== Proteasome subunit beta (PSMB9), Chlorocebus sabaeus ==

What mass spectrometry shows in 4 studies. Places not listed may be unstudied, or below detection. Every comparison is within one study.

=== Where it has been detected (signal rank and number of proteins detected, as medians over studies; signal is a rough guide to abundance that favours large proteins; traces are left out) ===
Vero E6 cells (Chlorocebus sabaeus with Severe acute respiratory syndrome coronavirus 2) [no. 1800 of 4400 (3 studies, 1400 to 3700)]
Vero E6 cells [no. 2500 of 5100 (2 studies, 870 to 4000)]
COS-7 cells [no. 4700 of 7900 (1 study)]